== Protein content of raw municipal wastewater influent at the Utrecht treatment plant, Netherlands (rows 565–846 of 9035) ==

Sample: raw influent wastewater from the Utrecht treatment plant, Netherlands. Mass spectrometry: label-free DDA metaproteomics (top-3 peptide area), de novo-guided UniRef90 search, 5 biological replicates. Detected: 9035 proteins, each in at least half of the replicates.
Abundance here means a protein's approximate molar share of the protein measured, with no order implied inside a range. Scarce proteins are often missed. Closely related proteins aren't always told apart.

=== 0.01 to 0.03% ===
Gene or accession,Accession,Protein,Matched species
A0A0D9YPW1,A0A0D9YPW1,RING-type E3 ubiquitin transferase,Oryza glumipatula
A0A0M5JW03,A0A0M5JW03,Large ribosomal subunit protein uL5,
A0A1C5LS63,A0A1C5LS63,,
A0A1C5TEB6,A0A1C5TEB6,D-galactose/methyl-galactoside binding periplasmic protein MglB,
A0A1C6ED40,A0A1C6ED40,Enolase,
A0A1I2SE56,A0A1I2SE56,Malate dehydrogenase,
A0A1Q6HEH9,A0A1Q6HEH9,Inosine-5'-monophosphate dehydrogenase,
A0A1X0UM49,A0A1X0UM49,Succinate dehydrogenase flavoprotein subunit,
A0A1Y4T8L5,A0A1Y4T8L5,Large ribosomal subunit protein bL12,
A0A1Y5E0F1,A0A1Y5E0F1,Bifunctional aconitate hydratase 2/2-methylisocitrate dehydratase,
A0A241WNK5,A0A241WNK5,Single-stranded DNA-binding protein,
A0A255SYQ0,A0A255SYQ0,RagB/SusD family nutrient uptake outer membrane protein,
A0A2D5P6P0,A0A2D5P6P0,Cytochrome C,
A0A2R9B6Q0,A0A2R9B6Q0,Ig-like domain-containing protein,Pan paniscus
A0A357TND1,A0A357TND1,Maltose ABC transporter substrate-binding protein,
A0A367GFA8,A0A367GFA8,ABC transporter substrate-binding protein,
A0A374PV33,A0A374PV33,Cell surface protein,
A0A3A5SQW2,A0A3A5SQW2,Cell surface protein,
A0A3A5Y3Z5,A0A3A5Y3Z5,Cell surface protein,
A0A3D1KEZ2,A0A3D1KEZ2,Chaperone protein DnaK,
A0A3D4D4J3,A0A3D4D4J3,ABC transporter substrate-binding protein,
A0A3D4L0P5,A0A3D4L0P5,Dockerin domain-containing protein,
A0A3M2VK41,A0A3M2VK41,High-affinity branched-chain amino acid ABC transporter,
A0A3M3IZ65,A0A3M3IZ65,Leucine ABC transporter subunit substrate-binding protein LivK,
A0A3S0SJP8,A0A3S0SJP8,Single-stranded DNA-binding protein,
A0A452EV50,A0A452EV50,Ig-like domain-containing protein,Capra hircus
A0A494T352,A0A494T352,UTP--glucose-1-phosphate uridylyltransferase,
A0A494T4E2,A0A494T4E2,Thioredoxin reductase,
A0A520TE98,A0A520TE98,Isocitrate lyase,
A0A564SXX0,A0A564SXX0,C4-dicarboxylate-binding periplasmic protein,
A0A5Q3H635,A0A5Q3H635,Prepilin-type N-terminal cleavage/methylation domain-containing protein,
A0A7Y5UTH5,A0A7Y5UTH5,ATP synthase subunit beta,
A0A8C2RH21,A0A8C2RH21,P-type domain-containing protein,Capra hircus
A0A8C2RJ39,A0A8C2RJ39,P-type domain-containing protein,Capra hircus
A0A8C2RJC7,A0A8C2RJC7,P-type domain-containing protein,Capra hircus
A0A945M786,A0A945M786,Chaperonin GroEL,
A0A975E779,A0A975E779,Pilin,
A0A9E0EJB0,A0A9E0EJB0,Transketolase,
A0A9E0H5B5,A0A9E0H5B5,Carbohydrate ABC transporter substrate-binding protein,
A0A9E1GHV6,A0A9E1GHV6,Uncharacterized protein,
A0AA35H5S4,A0AA35H5S4,Peptide methionine sulfoxide reductase MsrA,
A7IZH4,A7IZH4,Flagellin,Agathobacter rectalis
AAI,T1WHZ1,Dimeric alpha-amylase inhibitor,Kengyilia batalinii
ackA,C7H862,Acetate kinase,Faecalibacterium duncaniae
adhE,A0A5C5E7M1,Aldehyde-alcohol dehydrogenase,Trichococcus shcherbakoviae
ahpC1,A0A347U5I7,Peroxidase,Arcobacter ellisii
ALPI,P09923,Intestinal-type alkaline phosphatase,Homo sapiens
AS859_01815,A0A1V9VDR9,Thiosulfate oxidation carrier complex protein SoxZ,Aliarcobacter cryaerophilus
AS859_04865,A0A1V9VCB5,Lysine--tRNA ligase,Aliarcobacter cryaerophilus
ASUIS_0088,A0AAD0WPE5,DEAD-box ATP-dependent RNA helicase,Arcobacter suis
AX018_102034,A0A328Z8C2,Cell surface protein,Paracidovorax anthurii
B0174_01925,A0A363D420,Cold-shock protein,Arcobacter caeni
B0174_07355,A0A363CYR8,malate dehydrogenase (quinone),Arcobacter caeni
B4DRW1,B4DRW1,cDNA FLJ55805 highly similar to Keratin type II cytoskeletal 4,Homo sapiens
B4DV64,B4DV64,cDNA FLJ61420 highly similar to Homo sapiens olfactomedin 4 (OLFM4) mRNA,Homo sapiens
B5B0D5,B5B0D5,Major allergen CM16,Triticum aestivum
Bache_1279,E6STY6,TonB-dependent receptor plug,Bacteroides helcogenes
BUTYVIB_01096,D4RZ31,Amylopullulanase X25 domain-containing protein,Eshraghiella crossota
cccA2,A0A6M8EVQ6,Periplasmic monoheme cytochrome c553,Arcobacter acticola
CEACAM1,P13688,Cell adhesion molecule CEACAM1,Homo sapiens
CIPAW_01G184200,A0A8T1RMN3,Cupin type-1 domain-containing protein,Carya illinoinensis
CJ668_07240,A0A2S9T9L6,Flagellar motor protein MotB,Aliarcobacter cryaerophilus
CJ673_07680,A0A2S9T6F0,Sulfide dehydrogenase,Aliarcobacter cryaerophilus
CKM,P00565,Creatine kinase M-type,Gallus gallus
CP965_07270,A0A4Q1AYU6,Flagellin,Halarcobacter mediterraneus
CPB1,P15086,Carboxypeptidase B,Homo sapiens
CR201_G0018962,A0A2J8VFD9,HRNR isoform 1,Pongo abelii
crr,A0A0T6U862,Glucose-specific enzyme IIA component of PTS,Aeromonas veronii
CRU90_06520,A0A4V1LVL5,Major outer membrane protein,Arcobacter cloacae
CRU90_07145,A0A4Q0ZKX7,OmpA-like domain-containing protein,Arcobacter cloacae
cspE,A0A0T6RD39,Cold-shock protein,Aeromonas veronii
CST4,P01036,Cystatin-S,Homo sapiens
DAA48_18050,A0A2T4MZ12,PTS glucose transporter subunit IIA,Aeromonas veronii
DFP89_10970,A0A368YW79,Outer membrane protein OmpU,Paracoccus lutimaris
dmdC,A0A0P0M5V9,3-methylmercaptopropionyl-CoA dehydrogenase,Phocaeicola vulgatus
dnaK,A0A096AMG7,Chaperone protein DnaK,Veillonella montpellierensis
DW026_01050,A0A3E4SI13,Uridine phosphorylase,Segatella copri
DW264_09090,A0A3R6I6Z5,Flagellin,Roseburia intestinalis
DW775_15520,A0A414HQE3,Flagellin,Agathobacter rectalis
DWV45_15180,A0A413DGB4,Flagellin,Agathobacter rectalis
DWW14_20775,A0A412X801,Ferritin,Bacteroides uniformis
E5V5S7,E5V5S7,Cell surface protein,
E5VCY3,E5VCY3,Ferritin,
EC844_1376,A0A4R1XAM3,Single-stranded DNA-binding protein,Acinetobacter calcoaceticus
ERS852478_03802,A0A174HR87,Uncharacterized protein,Blautia wexlerae
ERS852497_02944,A0A173UGR0,Uncharacterized protein,Agathobacter rectalis
etfA,A0A173UT43,Electron transfer flavoprotein large subunit,Agathobacter rectalis
ETQ85_12285,A0A6C2CSJ7,Porin,Zoogloea oleivorans
EV674_1545,A0A4V2SIT3,Uncharacterized protein,Simplicispira metamorpha
EXW74_08415,A0A4Q8L029,Maltodextrin-binding protein,Streptococcus parasuis
F7D25_12385,A0A6G1VRC1,TonB-dependent receptor,Segatella copri
F7D25_14350,A0A6G1VQ74,non-reducing end alpha-L-arabinofuranosidase,Segatella copri
F7D42_00175,A0A6A7VK88,TonB-dependent receptor,Segatella copri
F941_02860,N9C792,Acyl-CoA dehydrogenase,Acinetobacter bouvetii
F994_00493,N8P3Q9,Porin domain-containing protein,Acinetobacter bohemicus
FAEPRAA2165_02927,C7H9C9,NIF system FeS cluster assembly NifU N-terminal domain-containing protein,Faecalibacterium duncaniae
frdB,A0A5C2HCG8,Fumarate reductase iron-sulfur subunit,Malaciobacter pacificus
ftnA_1,A0A174ILH6,Ferritin,Phocaeicola vulgatus
G113_16470,R1F2J9,PTS system glucose-specific transporter subunit IIA,Aeromonas molluscorum
G2HTJ7,G2HTJ7,Co-chaperonin GroES,
G2HUR2,G2HUR2,Large ribosomal subunit protein uL18,
G2HWZ2,G2HWZ2,Large ribosomal subunit protein bL17,
galU,A0AA96DNP8,UTP--glucose-1-phosphate uridylyltransferase,Arcobacter sp. AZ-2023
galU,A0AAD0TUV9,UTP--glucose-1-phosphate uridylyltransferase,Aliarcobacter cryaerophilus
gap,A0A229I581,Glyceraldehyde-3-phosphate dehydrogenase,Segatella copri
gatB,A0AA96DMM0,Aspartyl/glutamyl-tRNA(Asn/Gln) amidotransferase subunit B,Arcobacter sp. AZ-2023
gatB,A0AAD0TV03,Glu-tRNA(Gln) amidotransferase subunit B,Aliarcobacter cryaerophilus
gcdC,A0A564VMB9,Glutaconyl-CoA decarboxylase subunit gamma,Blautia luti
gdhA,A0A174YT81,Glutamate dehydrogenase,Lachnospira eligens
gdhA,E7RTI3,Glutamate dehydrogenase,Hoylesella oralis
GLAV3,Q38780,11S globulin,Avena sativa
glnA,Q6F9N5,Glutamine synthetase,Acinetobacter baylyi
GM2A,P17900,Ganglioside GM2 activator,Homo sapiens
groEL,A1TKQ5,Chaperonin GroEL,Paracidovorax citrulli
groL,A0A2A7ATH7,Chaperonin GroEL,Faecalibacterium prausnitzii
GY1,P04776,Glycinin G1,Glycine max
HanXRQr2_Chr07g0303451,A0A9K3NGE6,11-S seed storage protein plant,Helianthus annuus
HMPREF1064_03094,I8VZ64,DUF4988 domain-containing protein,Phocaeicola dorei
HMPREF1534_03760,U6R7S6,Rubrerythrin,Phocaeicola massiliensis
HP,P00738,Haptoglobin,Homo sapiens
JEM65_15300,A0A934NIE1,Porin,Gelidibacter salicanalis
JEQ12_000604,A0A836APD7,alpha-amylase,Ovis aries
JEQ12_008123,A0A835ZQF6,Ig-like domain-containing protein,Ovis aries
KPRP,Q5T749,Keratinocyte proline-rich protein,Homo sapiens
KRT16,P08779,"Keratin, type I cytoskeletal 16",Homo sapiens
L1MP80,L1MP80,Succinate dehydrogenase/fumarate reductase iron-sulfur subunit,
LCN2,P80188,Neutrophil gelatinase-associated lipocalin,Homo sapiens
LKD37_01030,A0AAE3ABT6,BMP family ABC transporter substrate-binding protein,Brotocaccenecus cirricatena
LOC107473661,A0A6P4CC11,Legumin type B,Arachis duranensis
LOC111491092,A0A6J1K2D9,11S globulin subunit beta-like,Cucurbita maxima
lysS,A0A5J6RJE3,Lysine--tRNA ligase,Aliarcobacter cibarius
M1B78_05845,A0A9X2NXF2,TonB-dependent receptor,Bacteroides muris
M1B79_05235,A0A9X2NSQ1,TonB-dependent receptor,Bacteroides muris
mdxE,A0A174AL06,Maltodextrin-binding protein mdxE,Blautia wexlerae
mglB,A0A081LL49,D-galactose/methyl-galactoside binding periplasmic protein MglB,Aeromonas caviae
mqo,A0A6M8EDD1,malate dehydrogenase (quinone),Arcobacter acticola
msrA,A0A0J2D2V4,Peptide methionine sulfoxide reductase MsrA,Escherichia coli
MUC13,Q9H3R2,Mucin-13,Homo sapiens
mucD,A0A174IV03,Deoxyribonuclease HsdR,Phocaeicola vulgatus
NAALADL1,Q9UQQ1,Aminopeptidase NAALADL1,Homo sapiens
NGX11_01180,A0AA46NNL0,DsrE family protein,Aliarcobacter cryaerophilus
OLFM4,Q6UX06,Olfactomedin-4,Homo sapiens
P0DOX2,P0DOX2,Immunoglobulin alpha-2 heavy chain,Homo sapiens
P16850,P16850,Alpha-amylase/trypsin inhibitor CM1,Triticum aestivum
P43238,P43238,"Allergen Ara h 1, clone P41B",Arachis hypogaea
P72113,P72113,Porin,Neisseria sicca
P82900,P82900,Non-specific lipid-transfer protein 2G,Triticum aestivum
pckA,D1PDW5,Phosphoenolpyruvate carboxykinase (ATP),Segatella copri
pfp,D1P9L6,Pyrophosphate--fructose 6-phosphate 1-phosphotransferase,Segatella copri
pgk,I8WNM2,Phosphoglycerate kinase,Phocaeicola dorei
phaJ,A0A4Y4CVM0,(R)-specific enoyl-CoA hydratase,Zoogloea ramigera
ppa,A0A0T6T1M5,Inorganic pyrophosphatase,Aeromonas veronii
ppdK,D1PN49,Pyruvate phosphate dikinase,Subdoligranulum variabile
Q41676,Q41676,Legumin A,Vicia narbonensis
R6AHH6,R6AHH6,Porin,
R7IU72,R7IU72,6 7-dimethyl-8-ribityllumazine synthase,
R7JVJ7,R7JVJ7,Solute-binding protein family 5 domain-containing protein,
RHOM_06615,G2T2Q7,Sugars ABC transporter substrate-binding protein,Roseburia hominis
RJG51_05635,A0AA96I7P4,S-layer protein,Arcobacter sp. AZ-2023
RNASE1,P07998,Ribonuclease pancreatic,Homo sapiens
rplB,A0A2S9TL47,Large ribosomal subunit protein uL2,Aliarcobacter cryaerophilus
rplB,A0A1S8CV73,Large ribosomal subunit protein uL2,Alkanindiges hydrocarboniclasticus
rplD,A0A6I2U1F2,Large ribosomal subunit protein uL4,Segatella copri
rplE,A0KF33,Large ribosomal subunit protein uL5,Aeromonas hydrophila
rplR,A0A2S9TL48,Large ribosomal subunit protein uL18,Aliarcobacter cryaerophilus
rplS,A0A1C0AT49,Large ribosomal subunit protein bL19,Aliarcobacter thereius
rplT,A0A175VEM6,Large ribosomal subunit protein bL20,Aeromonas enteropelogenes
rplU,A0KGS7,Large ribosomal subunit protein bL21,Aeromonas hydrophila
rplU,A0A3E5AFK5,Large ribosomal subunit protein bL21,Segatella copri
rplV,B2HZL7,Large ribosomal subunit protein uL22,Acinetobacter baumannii
rpoA,Q6F7T7,DNA-directed RNA polymerase subunit alpha,Acinetobacter baylyi
rpoC,A0AAD0TSK7,DNA-directed RNA polymerase beta' subunit,Aliarcobacter cryaerophilus
rpsC,A4ST00,Small ribosomal subunit protein uS3,Aeromonas salmonicida
rpsD,A0A4R6URE6,Small ribosomal subunit protein uS4,Permianibacter aggregans
rpsE,A3M967,Small ribosomal subunit protein uS5,Acinetobacter baumannii
rpsH,S2DR79,Small ribosomal subunit protein uS8,Indibacter alkaliphilus
SAMN02745977_01240,A0A1H8G033,Cytochrome c5,Brachymonas denitrificans
SAMN02982919_01692,A0A1H9L801,Uncharacterized protein,Giesbergeria anulus
SAMN04489707_102426,A0A1I7JBR9,Outer membrane protein (Porin),Paenacidovorax caeni
SAMN05216375_10176,A0A143Y8F0,Uncharacterized protein,Trichococcus ilyis
SAMN05216375_10928,A0A143YV05,Thioredoxin,Trichococcus ilyis
SELENBP1,Q13228,Methanethiol oxidase,Homo sapiens
SERPINB1,P30740,Leukocyte elastase inhibitor,Homo sapiens
SERPINB3,P29508,Serpin B3,Homo sapiens
slyD,A0A6M8EXH5,Peptidyl-prolyl cis-trans isomerase,Arcobacter acticola
sodB,A0AAD0TUI6,Superoxide dismutase (Fe),Aliarcobacter cryaerophilus
soxZ,A0A2S9SMI5,Thiosulfate oxidation carrier complex protein SoxZ,Aliarcobacter cryaerophilus
soxZ,A0AA96I4T2,Thiosulfate oxidation carrier complex protein SoxZ,Arcobacter sp. AZ-2023
ssb,A0A5Q0NYY3,Single-stranded DNA-binding protein,Acinetobacter wanghuae
sugC,A0A564TGQ2,Sn-glycerol-3-phosphate ABC transporter ATP-binding protein UgpC,Faecalibacterium prausnitzii
Tci_000334,A0A699GM97,Elongation factor Tu mitochondrial,Tanacetum cinerariifolium
TF,A0A8V0ZZF1,Ovotransferrin,Gallus gallus
thlA,A0A0M6WEI0,Acetyl-CoA acetyltransferase,Roseburia faecis
tig,A0A6G1VPX1,Trigger factor,Segatella copri
TL1,Q9FSG7,Thaumatin-like protein 1a,Malus domestica
tmpC,A0A173RH49,Purine nucleoside receptor A,Faecalibacterium prausnitzii
TPI1,P00940,Triosephosphate isomerase,Gallus gallus
trxB,A0AA96I2H8,Thioredoxin reductase,Arcobacter sp. AZ-2023
tsf,D4K413,Elongation factor Ts,Faecalibacterium prausnitzii
TTN,Q8WZ42,Titin,Homo sapiens
TTN,A0A8I5T324,Titin,Pongo abelii
tuf,A0A363CWV8,Elongation factor Tu,Arcobacter caeni
U2VI14,U2VI14,Aldehyde-alcohol dehydrogenase,
UC35_09785,A0A127JSZ0,Pilin,Ramlibacter tataouinensis
ugpC_1,A0A173YFF5,Trehalose import ATP-binding protein SugC,Blautia wexlerae
UniRef100_UPI0002D4D53F,UniRef100_UPI0002D4D53F,PTS glucose transporter subunit IIA,
UniRef100_UPI0004666FCE,UniRef100_UPI0004666FCE,Lpp/OprI family alanine-zipper lipoprotein,
UniRef100_UPI0004FFC26F,UniRef100_UPI0004FFC26F,PTS glucose transporter subunit IIA,
UniRef100_UPI000589C4C6,UniRef100_UPI000589C4C6,50S ribosomal protein L5,
UniRef100_UPI00058A1DA1,UniRef100_UPI00058A1DA1,PTS glucose transporter subunit IIA,
UniRef100_UPI0005A66C20,UniRef100_UPI0005A66C20,PTS glucose transporter subunit IIA,
UniRef100_UPI0005CF30B9,UniRef100_UPI0005CF30B9,2 3 4 5-tetrahydropyridine-2 6-dicarboxylate N-succinyltransferase,
UniRef100_UPI000671512A,UniRef100_UPI000671512A,50S ribosomal protein L21,
UniRef100_UPI0007189B51,UniRef100_UPI0007189B51,PTS glucose transporter subunit IIA,
UniRef100_UPI000730BE8C,UniRef100_UPI000730BE8C,50S ribosomal protein L5,
UniRef100_UPI000833D74A,UniRef100_UPI000833D74A,thioredoxin-disulfide reductase,
UniRef100_UPI000F5DB481,UniRef100_UPI000F5DB481,50S ribosomal protein L5,
UniRef100_UPI001115EDCC,UniRef100_UPI001115EDCC,DNA-directed RNA polymerase subunit beta',
UniRef100_UPI0011178525,UniRef100_UPI0011178525,50S ribosomal protein L21,
UniRef100_UPI00111A6BC6,UniRef100_UPI00111A6BC6,30S ribosomal protein S3,
UniRef100_UPI00112F0FAA,UniRef100_UPI00112F0FAA,FAD-dependent oxidoreductase,
UniRef100_UPI0011DFFA88,UniRef100_UPI0011DFFA88,thioredoxin-disulfide reductase,
UniRef100_UPI0011E003BF,UniRef100_UPI0011E003BF,UTP--glucose-1-phosphate uridylyltransferase GalU,
UniRef100_UPI0012637C50,UniRef100_UPI0012637C50,legumin B-like,
UniRef100_UPI0013204F59,UniRef100_UPI0013204F59,PTS glucose transporter subunit IIA,
UniRef100_UPI0013DDD429,UniRef100_UPI0013DDD429,thioredoxin-disulfide reductase,
UniRef100_UPI0015E685A3,UniRef100_UPI0015E685A3,PTS glucose transporter subunit IIA,
UniRef100_UPI00187362DA,UniRef100_UPI00187362DA,phosphoglycerate kinase,
UniRef100_UPI001D061DD9,UniRef100_UPI001D061DD9,hypothetical protein,
UniRef100_UPI001F2B85F8,UniRef100_UPI001F2B85F8,30S ribosomal protein S3,
UniRef100_UPI001F569D4C,UniRef100_UPI001F569D4C,30S ribosomal protein S3,
UniRef100_UPI002115E665,UniRef100_UPI002115E665,PTS glucose transporter subunit IIA,
UniRef100_UPI00214F2800,UniRef100_UPI00214F2800,50S ribosomal protein L20,
UniRef100_UPI0021B2FD17,UniRef100_UPI0021B2FD17,thioredoxin-disulfide reductase,
UniRef100_UPI0021B60123,UniRef100_UPI0021B60123,thioredoxin-disulfide reductase,
UniRef100_UPI0022E03DC0,UniRef100_UPI0022E03DC0,galactose/glucose ABC transporter substrate-binding protein MglB,
UniRef100_UPI0022E0F9B0,UniRef100_UPI0022E0F9B0,50S ribosomal protein L5,
UniRef100_UPI002541E6BA,UniRef100_UPI002541E6BA,hypothetical protein,
UniRef100_UPI002593D793,UniRef100_UPI002593D793,PTS glucose transporter subunit IIA,
UniRef100_UPI0027D987CF,UniRef100_UPI0027D987CF,50S ribosomal protein L21,
UniRef100_UPI0029B96C3D,UniRef100_UPI0029B96C3D,dihydrolipoyl dehydrogenase,
UniRef100_UPI002B4885A9,UniRef100_UPI002B4885A9,30S ribosomal protein S3,
UniRef100_UPI002B496CBC,UniRef100_UPI002B496CBC,30S ribosomal protein S3,
UniRef100_UPI003003EBF2,UniRef100_UPI003003EBF2,PTS glucose transporter subunit IIA,
UniRef100_UPI003006005F,UniRef100_UPI003006005F,50S ribosomal protein L21,
UniRef100_UPI00301480F6,UniRef100_UPI00301480F6,30S ribosomal protein S3,
UniRef90_UPI0005D0279A,UniRef90_UPI0005D0279A,leukocyte elastase inhibitor isoform X2,
UniRef90_UPI000C06A018,UniRef90_UPI000C06A018,NADP-specific glutamate dehydrogenase,
UniRef90_UPI000DCE6081,UniRef90_UPI000DCE6081,hypothetical protein,
UniRef90_UPI000E490ED0,UniRef90_UPI000E490ED0,hypothetical protein,
UniRef90_UPI0010671A10,UniRef90_UPI0010671A10,Titin Titin Titin,
UniRef90_UPI00111CA4FF,UniRef90_UPI00111CA4FF,single-stranded DNA-binding protein,
UniRef90_UPI0014443729,UniRef90_UPI0014443729,putative porin,
UniRef90_UPI0019181EB2,UniRef90_UPI0019181EB2,transferrin-binding protein-like solute binding protein,
UniRef90_UPI001919083D,UniRef90_UPI001919083D,porin,
UniRef90_UPI0019E33A16,UniRef90_UPI0019E33A16,adenylyl-sulfate reductase subunit alpha,
UniRef90_UPI001A9B5F08,UniRef90_UPI001A9B5F08,hypothetical protein,
UniRef90_UPI001AE3A1DA,UniRef90_UPI001AE3A1DA,cold-shock protein,
UniRef90_UPI001C2EB55D,UniRef90_UPI001C2EB55D,titin isoform X2,
UniRef90_UPI001C44281E,UniRef90_UPI001C44281E,RagB/SusD family nutrient uptake outer membrane protein,
UniRef90_UPI001C4CAC9A,UniRef90_UPI001C4CAC9A,YadA-like family protein,
UniRef90_UPI001C5C9B9D,UniRef90_UPI001C5C9B9D,ABC transporter substrate-binding protein,
UniRef90_UPI001FAB8E9E,UniRef90_UPI001FAB8E9E,extracellular solute-binding protein,
UniRef90_UPI002022482C,UniRef90_UPI002022482C,c-type cytochrome,
UniRef90_UPI002091C986,UniRef90_UPI002091C986,peptide-methionine (S)-S-oxide reductase MsrA,
UniRef90_UPI00211E050C,UniRef90_UPI00211E050C,YadA C-terminal domain-containing protein,
UniRef90_UPI0021C40BAE,UniRef90_UPI0021C40BAE,asparagine--tRNA ligase,
UniRef90_UPI0023F36A83,UniRef90_UPI0023F36A83,intelectin-2 isoform X1,
UniRef90_UPI0025E51BCB,UniRef90_UPI0025E51BCB,ABC transporter substrate-binding protein,
UniRef90_UPI0026147973,UniRef90_UPI0026147973,TonB-dependent receptor,
UniRef90_UPI002620DE23,UniRef90_UPI002620DE23,molecular chaperone DnaK,
UniRef90_UPI002635EA82,UniRef90_UPI002635EA82,single-stranded DNA-binding protein,
UniRef90_UPI00263B7913,UniRef90_UPI00263B7913,acyl-CoA dehydrogenase family protein,
UniRef90_UPI00266FD96C,UniRef90_UPI00266FD96C,dockerin type I repeat-containing protein,
UniRef90_UPI0026704AAD,UniRef90_UPI0026704AAD,hypothetical protein,
UniRef90_UPI0026DC875A,UniRef90_UPI0026DC875A,hypothetical protein,
UniRef90_UPI002869A9F2,UniRef90_UPI002869A9F2,porin,
UniRef90_UPI0028E54EFC,UniRef90_UPI0028E54EFC,OmpA family protein,
UniRef90_UPI0028F1475C,UniRef90_UPI0028F1475C,outer membrane beta-barrel protein,
UniRef90_UPI002E75B91C,UniRef90_UPI002E75B91C,Hsp70 family protein,
ypfD,A0A173SFA1,4-hydroxy-3-methylbut-2-enyl diphosphate reductase,Faecalibacterium prausnitzii
ZRA01_10720,A0A4Y4CT81,Phasin domain-containing protein,Zoogloea ramigera